Cricetulus griseus Ddx42 (RNA helicase)

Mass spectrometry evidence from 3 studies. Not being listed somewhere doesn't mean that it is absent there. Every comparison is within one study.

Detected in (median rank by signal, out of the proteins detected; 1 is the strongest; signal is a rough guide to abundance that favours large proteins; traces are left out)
- CHO-K1GS cells — no. 460 of 4700 (1 study)
- CHO-K1 cells — no. 790 of 4400 (3 studies, 680 to 1500)

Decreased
- stationary phase (168 h) vs exponential growth phase (96 h), in non-antibody-producing CHO-K1GS cells grown in shake-flask culture: 1.5x (n=4)